Mus musculus Nudcd3, NudC domain-containing protein 3

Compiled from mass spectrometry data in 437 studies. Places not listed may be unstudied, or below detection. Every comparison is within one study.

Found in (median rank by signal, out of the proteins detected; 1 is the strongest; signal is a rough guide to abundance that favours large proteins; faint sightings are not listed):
* MIN6 cells; no. 490 of 8300 (1 study)
* J774A.1 cells; no. 870 of 5900 (1 study)
* oocytes; no. 710 of 3600 (5 studies, 570 to 3000)
* femur; no. 1100 of 6200 (1 study)
* BMA3.1A7 cells; no. 1100 of 5500 (1 study)
* CGR8 cells; no. 1100 of 6000 (1 study)
* pancreatic cancer organoids; no. 1100 of 5100 (1 study)
* forearm bone; no. 1200 of 6400 (1 study)
* pelvis; no. 1200 of 6100 (1 study)
* peripheral nerve; no. 880 of 2900 (1 study)
* embryo head; no. 1400 of 7400 (1 study)
* midbrain; no. 1200 of 5100 (1 study)
* lung adenocarcinoma cells; no. 1300 of 5500 (1 study)
* thalamus; no. 1600 of 8800 (1 study)
* gastruloids; no. 1300 of 5000 (1 study)
* aorta; no. 1200 of 4400 (3 studies, 770 to 2000)
* LM3 cells; no. 1400 of 5800 (1 study)
* MEF cells; no. 1300 of 5100 (1 study)
* pluripotent stem cells; no. 1600 of 7000 (1 study)
* tenocytes; no. 1500 of 6200 (1 study)
* neocortex; no. 1400 of 5100 (1 study)
* ML-1 cells; no. 1700 of 7000 (1 study)
* mammary tumor cells; no. 1000 of 2700 (1 study)
* hypothalamus; no. 1600 of 6200 (6 studies, 910 to 2500)
* oocytes and preimplantation embryos; no. 1000 of 2600 (1 study)
* Ba/F3 cells; no. 1400 of 4900 (3 studies, 1400 to 2900)
* round spermatids; no. 1600 of 6100 (2 studies, 1600 to 1700)
* calvaria; no. 1400 of 4600 (1 study)
* MH22a cells; no. 1700 of 6300 (1 study)
* neuroblastoma tumor; no. 2000 of 8200 (2 studies, 1400 to 2600)
* lung fibroblasts; no. 1900 of 7100 (1 study)
* cortical neurons; no. 1700 of 5800 (6 studies, 850 to 2700)
* morula; no. 1300 of 3300 (1 study)
* B16 cells; no. 1700 of 5600 (1 study)
* blood progenitor cells; no. 2100 of 8300 (1 study)
* posterior presomitic mesoderm; no. 2000 of 7400 (1 study)
* nucleus accumbens; no. 1700 of 5400 (1 study)
* cortical neurons (Mus musculus with West Nile virus); no. 1700 of 4800 (1 study)
* cultured hippocampal neurons; no. 1600 of 4400 (1 study)
* hippocampal neurons; no. 2000 of 7300 (2 studies, 1900 to 2200)
* lymph node T cells; no. 2000 of 7000 (1 study)
* Th2 cells; no. 2100 of 7200 (2 studies, 1800 to 2400)
* C2C12 myoblasts; no. 1000 of 1700 (1 study)
* cerebral cortex; no. 2000 of 6300 (11 studies, middle half 1800 to 2100)
* NIH-3T3 cells; no. 1700 of 4900 (7 studies, 1300 to 2200)
* prefrontal cortex; no. 1900 of 5600 (4 studies, 1300 to 2500)
* activated B cells; no. 2300 of 7800 (2 studies, 2100 to 2400)
* pancreatic islets; no. 2200 of 7200 (4 studies, 1900 to 5700)
* cerebellum; no. 1900 of 5700 (8 studies, middle half 1800 to 2600)
* anterior presomitic mesoderm; no. 2300 of 7500 (1 study)
* CD8+ T cells; no. 2100 of 6700 (11 studies, middle half 1900 to 2500)
* striatum; no. 2000 of 5700 (7 studies, 1300 to 3700)
* B16-F10 cells; no. 2300 of 7400 (1 study)
* N9 microglia; no. 2100 of 6300 (1 study)
* somites; no. 2300 of 7500 (1 study)
* muscle-tendon junction; no. 1600 of 3400 (1 study)
* spermatogonia; no. 2100 of 5900 (2 studies, 1600 to 2500)
* spermatocytes; no. 2300 of 7000 (1 study)
* Neuro-2a cells; no. 2300 of 6900 (3 studies, 1800 to 2900)
* brain; no. 2000 of 5600 (37 studies, middle half 1800 to 2500)
* T cells; no. 2300 of 6800 (2 studies, 2200 to 2300)
* C2C12 cells; no. 2100 of 6100 (2 studies, 1900 to 2400)
* head; no. 2100 of 5800 (1 study)
* embryonic stem cells; no. 2000 of 5000 (24 studies, middle half 1600 to 2100)
* CLU177 cells; no. 1800 of 4100 (1 study)
* LLC cells; no. 2100 of 5500 (1 study)
* embryonic cerebral cortex; no. 2200 of 6200 (2 studies, 1700 to 2700)
* RAW264.7 cells; no. 2000 of 5100 (4 studies, 1000 to 3000)
* gastrocnemius muscle; no. 1900 of 4300 (2 studies, 770 to 3000)
* testis; no. 2200 of 5900 (7 studies, 1800 to 4100)
* mIMCD-3 cells; no. 2000 of 5100 (2 studies, 1200 to 2800)
* Th17 cells; no. 2200 of 6000 (1 study)
* hippocampus; no. 2000 of 4700 (28 studies, middle half 1700 to 2500)
* retinal progenitor cells; no. 2000 of 4700 (1 study)
* bEnd.3 cells; no. 2200 of 5300 (2 studies, 2000 to 2400)
* lung tumor-derived cells; no. 1300 of 2000 (1 study)
* brainstem; no. 2100 of 5000 (2 studies, 2000 to 2200)
* cancer-associated fibroblasts; no. 2300 of 5500 (1 study)
* primary myoblasts; no. 2400 of 6000 (1 study)
* corpus callosum; no. 2200 of 5100 (2 studies, 2000 to 2400)
* pre-B cells; no. 1700 of 3000 (2 studies)
* ventral tegmental area; no. 1800 of 3200 (1 study)
* activated splenocytes; no. 2200 of 5000 (1 study)
* mini-oocytes; no. 2500 of 6000 (1 study)
* cytotoxic T cells; no. 2600 of 6600 (5 studies, 2500 to 3200)
* NSC-34 cells; no. 2500 of 6300 (1 study)
* blastocyst; no. 2100 of 4300 (2 studies, 1800 to 2400)
* bone marrow; no. 2800 of 7600 (2 studies, 2300 to 3300)
* preCFU-E bone marrow progenitors; no. 2100 of 4400 (1 study)
* cardiac outflow tract; no. 2500 of 6200 (1 study)
* glomeruli; no. 3200 of 9700 (1 study)
* activated T cells; no. 1500 of 2300 (1 study)
* MPC3 cells; no. 1600 of 2500 (1 study)
* inhibitory forebrain neurons; no. 2000 of 3800 (1 study)
* forebrain; no. 2800 of 7600 (1 study)
* embryo; no. 2400 of 5400 (2 studies, 2000 to 2800)
* cortical astrocytes; no. 2600 of 6500 (1 study)
* heart; no. 2300 of 4800 (15 studies, middle half 1800 to 2600)
* iKras PDAC cells; no. 2400 of 5100 (1 study)
* hippocampal CA pyramidal cell layer; no. 2100 of 3800 (1 study)
* skin fibroblasts; no. 2500 of 5400 (1 study)
* neural retina; no. 2700 of 6200 (2 studies, 1800 to 3600)
* primary neurons; no. 3300 of 9200 (1 study)
* heart left ventricle; no. 2500 of 5000 (3 studies, 1900 to 3400)
* peritoneal exudate cells; no. 2400 of 4700 (1 study)
* calvarial osteoblasts; no. 2400 of 4800 (1 study)
* fibroblasts; no. 2800 of 6400 (2 studies, 2400 to 3200)
* MII oocytes; no. 1900 of 3000 (2 studies, 400 to 3500)
* cultured microglia; no. 3000 of 7000 (1 study)
* small cell lung cancer cells; no. 2700 of 5700 (1 study)
* embryonic fibroblasts; no. 2900 of 6500 (18 studies, middle half 2300 to 3700)
* E0771 cells; no. 2800 of 6000 (1 study)
* RAW264.7 cells (Mus musculus with Streptococcus suis); no. 1900 of 2800 (1 study)
* B cells; no. 3000 of 6800 (2 studies, 2100 to 3900)
* bone marrow inflammatory monocytes; no. 2900 of 6700 (1 study)
* kidney medullary cells; no. 2300 of 4200 (1 study)
* peritoneal mast cells; no. 2500 of 4700 (1 study)
* sciatic nerve; no. 2700 of 5500 (6 studies, 1100 to 4500)
* naive CD4+ T cells; no. 2400 of 4500 (1 study)
* spinal cord; no. 2100 of 3400 (4 studies, 1300 to 3200)
* spinal cord neural stem cells; no. 2700 of 5400 (1 study)
* thymus; no. 3200 of 7800 (3 studies, 2400 to 3300)
* soleus muscle; no. 2600 of 5000 (3 studies, 1800 to 2600)
* kidney tubules; no. 2800 of 6100 (2 studies, 2700 to 3000)
* diaphragm; no. 2900 of 6100 (1 study)
* bone marrow pro/pre-B cells; no. 2400 of 4200 (1 study)
* neural stem cells; no. 2300 of 4000 (3 studies, 2000 to 2400)
* colon epithelial cells; no. 2900 of 6200 (2 studies, 1500 to 4400)
* right ventricle; no. 2600 of 4900 (2 studies, 2500 to 2700)
* C2C12 myotubes; no. 2300 of 3800 (3 studies, 1400 to 2900)
* immortalized bone marrow-derived macrophages; no. 2600 of 4900 (3 studies, 1400 to 3100)
* hepatoma cells; no. 3500 of 8600 (1 study)
* pancreatic epithelial cells; no. 2800 of 5400 (1 study)
* retina; no. 3000 of 5900 (6 studies, 1300 to 3900)
* left ventricle; no. 2700 of 4900 (3 studies, 2200 to 2800)
* brain endothelial cells; no. 2900 of 5500 (3 studies, 1000 to 3500)
* natural killer cells; no. 2600 of 4600 (2 studies)
* CD4+ T cells; no. 3100 of 6600 (6 studies, 2000 to 4100)
* right atrium; no. 2900 of 5500 (2 studies, 2600 to 3100)
* full-grown oocytes; no. 2300 of 3400 (1 study)
* left atrium; no. 2800 of 5300 (2 studies, 2500 to 3200)
* MutuDC cells; no. 3100 of 6400 (1 study)
* forebrain excitatory neurons; no. 2700 of 4700 (1 study)
* thoracic aorta; no. 3500 of 7900 (1 study)
* Hepa 1-6 cells; no. 3500 of 7800 (1 study)
* spleen T cells; no. 2300 of 3300 (1 study)
* cortico-hippocampal neurons; no. 2500 of 4000 (1 study)
* frontal cortex; no. 2900 of 5400 (2 studies, 2100 to 3800)
* muscle stem cells; no. 3300 of 6900 (1 study)
* lung tumor; no. 2900 of 5000 (2 studies, 2300 to 3400)
* intestinal epithelial cells; no. 3500 of 7300 (1 study)
* podocytes; no. 3500 of 7400 (1 study)
* bone marrow-derived macrophages; no. 3300 of 6300 (6 studies, 1600 to 4700)
* liver sinusoidal endothelial cells; no. 3400 of 6500 (1 study)
* spinal cord macrophages; no. 3800 of 8400 (1 study)
* activated CD4+ T cells; no. 2800 of 4600 (2 studies, 2700 to 3000)
* mast cells; no. 3400 of 6600 (1 study)
* dorsal root ganglion; no. 4000 of 8800 (2 studies, 3100 to 4800)
* cortex; no. 3100 of 5400 (2 studies, 2600 to 3700)
* pancreatic cancer cells; no. 3600 of 7100 (1 study)
* gonadal adipose tissue; no. 3400 of 6400 (1 study)
* small intestine; no. 3300 of 6000 (2 studies, 2600 to 4000)
* colon; no. 4000 of 8800 (3 studies, 3500 to 4300)
* microglia; no. 3400 of 6300 (7 studies, 870 to 3900)
* stomach; no. 3800 of 7700 (3 studies, 2100 to 4400)
* subcutaneous white adipose tissue; no. 3400 of 6100 (3 studies, 3300 to 3500)
* preMegE bone marrow progenitors; no. 2800 of 4200 (1 study)
* hematopoietic progenitor cells; no. 3500 of 6600 (1 study)
* lung; no. 3600 of 6800 (10 studies, middle half 3300 to 3800)
* spleen B cells; no. 3400 of 5900 (2 studies, 3200 to 3500)
* brown adipose tissue; no. 3200 of 5300 (4 studies, 2300 to 4300)
* γδT17 cells; no. 3400 of 6100 (1 study)
* skeletal muscle; no. 3200 of 5200 (4 studies, 1900 to 5600)
* BV-2 cells; no. 3800 of 7100 (2 studies, 3800 to 3900)
* kidney; no. 3700 of 6700 (10 studies, middle half 3500 to 4400)
* spleen; no. 3900 of 7500 (9 studies, middle half 3600 to 4200)
* AML cells; no. 3400 of 5600 (1 study)
* liver; no. 3800 of 6500 (22 studies, middle half 3500 to 4200)
* astrocytes; no. 3900 of 6800 (2 studies, 3000 to 4700)
* small intestine epithelium; no. 3300 of 4900 (1 study)
* spinal cord stem cell cultures; no. 3400 of 4900 (1 study)
* late 2-cell embryo; no. 3500 of 5200 (2 studies)
* kidney glomerulus; no. 4500 of 8800 (1 study)
* intestine; no. 4200 of 7600 (3 studies, 2800 to 4700)
* large intestine; no. 4200 of 7300 (1 study)
* adipose tissue; no. 4100 of 6500 (1 study)
* peritoneal macrophages; no. 4200 of 6800 (1 study)
* glomerulus; no. 4100 of 6300 (3 studies, 4000 to 4100)
* IMG microglial cells; no. 4500 of 7700 (2 studies, 4300 to 4700)
* visceral adipose tissue; no. 5000 of 8700 (1 study)
* gonadal white adipocytes; no. 4700 of 7600 (1 study)
* pancreas; no. 4700 of 7400 (2 studies, 4700 to 4800)
* subcutaneous adipose tissue; no. 5500 of 8700 (1 study)
* ovary; no. 5200 of 7900 (1 study)

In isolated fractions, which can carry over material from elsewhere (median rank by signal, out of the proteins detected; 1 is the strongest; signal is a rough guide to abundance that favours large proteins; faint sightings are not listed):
* hippocampus, cytosol; no. 1100 of 7800 (1 study)
* inferior colliculus, synaptosome-enriched P2 fraction; no. 880 of 4700 (1 study)
* cerebral cortex, cytosol; no. 1200 of 8200 (1 study)
* cortical neuron soma, soma; no. 1100 of 5800 (1 study)
* embryonic stem cells, nucleus; no. 970 of 4200 (1 study)
* cortical neuron neurites, neurites; no. 1000 of 4500 (1 study)
* bone marrow, cytoplasm; no. 1400 of 8000 (1 study)
* bone marrow, membranes; no. 1600 of 8900 (1 study)
* heart left ventricle, soluble fraction; no. 1400 of 5500 (1 study)
* stem cells, chromatin; no. 1300 of 4600 (1 study)
* cerebral cortex, synaptoneurosomes; no. 1800 of 8600 (1 study)
* embryonic stem cells, chromatin; no. 2300 of 7900 (1 study)
* cerebral cortex, synaptosomes; no. 2400 of 8100 (1 study)

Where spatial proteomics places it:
* cytosol; E14TG2a cells

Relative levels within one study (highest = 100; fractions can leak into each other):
* brain 100, kidney 43, liver 32
* brain 100, small intestine 58, subcutaneous white adipose tissue 48, bone marrow 47, down to liver 20
* dorsal spinal cord 100, dorsal root ganglion 90, sciatic nerve 66
* fractions of neural stem cells: cytosol 100, whole 94, nucleus 29

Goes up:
* primary B cells from mouse lymph nodes, activated in culture | LPS + IL-4 stimulation vs naive | 3.7x (n=3)
* primary B cells from mouse lymph nodes | activated vs naive | 3.1x (n=3)
* CD19+ B cells sorted from lymph nodes of adult C57BL/6 mice | LPS and IL-4 (24 h) vs naive | 1.6x (n=3)
* B cells purified from lymph nodes of adult C57BL/6 mice | anti-CD40 (40 h) vs naive | 1.5x (n=3)
* B cells purified from lymph nodes of adult C57BL/6 mice | anti-CD40 + IL-4 (40 h) vs naive | 1.7x (n=3)
* B cells purified from lymph nodes of adult C57BL/6 mice | anti-IgM (40 h) vs naive | 1.9x (n=3)
* B cells purified from lymph nodes of adult C57BL/6 mice | anti-IgM + anti-CD40 (40 h) vs naive | 1.8x (n=3); this study has 2 more such comparisons
* mouse embryonic fibroblasts and early iPSC colonies during reprogramming with Yamanaka factors | day 3 vs day 0 of reprogramming, wild-type | 2.1x (n=3)
* mouse embryonic fibroblasts and early iPSC colonies during reprogramming with Yamanaka factors | day 3 vs day 0 of reprogramming, CYLD-deficient | 2.2x (n=3)
* heart tissue of mice | heterozygous Chchd10 mutant knock-in vs wild type | 1.4x (n=4)
* mouse kidney medullary (KM) cells | ethanol vs untreated, in Bbs4 knockout cells | 1.9x (n=3)
* cytoplasmic fraction of livers from 3-month-old C57BL/6 mice | hepatocyte-specific Atg7 knockout vs control | 1.8x
* oocyte-like cells (mini-oocytes) induced in culture from mouse embryonic stem cells vs fully grown oocytes collected from ovaries of mice | 4F mini-oocytes (day 21) vs in vivo fully grown oocytes | 2.3x (n=3)
* oocyte-like cells (mini-oocytes) induced in culture from mouse embryonic stem cells vs fully grown oocytes collected from ovaries of mice | 8F mini-oocytes (day 21) vs in vivo fully grown oocytes | 2.3x (n=3)
* oocytes isolated from mouse ovaries | postnatal day 5 vs day 2 | 2.7x (n=6)
* oocytes isolated from mouse ovaries | postnatal day 15 vs day 10 | 3.3x (n=6)

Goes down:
* membrane fraction of bone marrow cells from INR leukemic mice co-cultured with bone marrow endothelial cells | Compound 27 Elovl1 inhibitor (7 days) vs vehicle | 1.5x (n=3)
* decellularized extracellular matrix of colon from mice | DSS colitis day 80 vs healthy | 2.9x (n=5)
* cultured mouse cells with wild-type ZNG1 | Beng50 vs untreated, wild-type cells | 1.5x (n=4)
* cultured mouse cells with mutant ZNG1 vs cultured mouse cells with wild-type ZNG1 | ZNG1 mutant vs wild type, both with Beng50 | 1.7x (n=4)
* mouse embryonic fibroblasts and early iPSC colonies during reprogramming with Yamanaka factors | CYLD-deficient vs wild-type, day 3 of reprogramming | 2.4x (n=3)
* mouse embryonic fibroblasts and early iPSC colonies during reprogramming with Yamanaka factors | CYLD-deficient vs wild-type, day 4 of reprogramming | 2.3x (n=3)
* mouse embryonic stem cell-derived gastruloids | 120 h vs 0 h | 1.6x (n=3)
* immortalized bone-marrow-derived macrophages from mice | Pam3CSK4 priming then transfected Kdo2-lipid A vs untreated | 2.2x (n=3)
* Slc33a1 knockout KPK mouse lung cancer cells | Slc33a1 knockout with empty vector vs Slc33a1 cDNA add-back | 1.6x (n=3)
* quiescent primary lung fibroblasts from mice, grown to confluence in culture | 32 °C vs 37 °C, both in 350 mOsm/l medium | 1.3x (n=2)
* primary hepatocytes isolated from liver of adult male C57BL/6NTac mice and 2D-cultured vs liver of adult male C57BL/6NTac mice | 24 h 2D culture of primary hepatocytes vs whole liver | 5.2x (n=8)
* sorted blood reticulocytes of mice | Ube2h conditional knockout (Vav1-Cre) vs wild type | 1.4x (n=3)
* sorted male germ cells from mouse testis | zygotene vs leptotene spermatocytes | 1.7x (n=3)
* murine T cells | hypoxia vs normoxia, wild type | 1.6x (n=4)
* testis of 11-month-old male mice | human aromatase overexpression (AROM+) vs wild type | 1.9x (n=3)
* testis of six-week-old male C57 mice | NHWD870 (4 mg/kg, 3 weeks) vs untreated | 1.3x (n=3)

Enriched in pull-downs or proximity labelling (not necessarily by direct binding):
* anti-GFP pull-downs from female 1.8XX mouse embryonic stem cells with homozygous Klhl13 deletion expressing GFP-tagged constructs | GFP-Klhl13 Kelch domain pull-down vs GFP alone | quantified only in GFP-Kelch (n=3)
* streptavidin pull-downs of biotinylated proteins from mouse im-PSC-C2 pancreatic fibroblasts | BirA*-ILK proximity labelling vs BirA* control | quantified only in ILK bait (n=3)

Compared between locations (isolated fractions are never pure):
* Mus musculus | brain capillary fraction vs whole brain lysate | 5.4x lower (n=4)
* Mus musculus | isolated brain endothelial cells vs full brain tissue | 2x lower (n=4)
* Mus musculus | kidney vs brain | 2.1x lower (n=2)
* Mus musculus | kidney vs brain | 2.4x lower (n=2)
* Mus musculus | liver vs brain | 2.1x lower (n=2)
* Mus musculus | liver vs brain | 3.1x lower (n=2)
* mouse neural stem cells | nucleus vs whole cell input | 3.2x lower (n=4)
* mouse neural stem cells | nucleus vs cytosol | 3.5x lower (n=4)
* Mus musculus | sorted mast cells vs total peritoneal exudate cells | 2x higher (n=6)
* Mus musculus | pDC vs cDC1 | 1.8x higher (n=4)
* Mus musculus | preCFU-E vs preMegE, both wild type | 1.8x higher (n=3)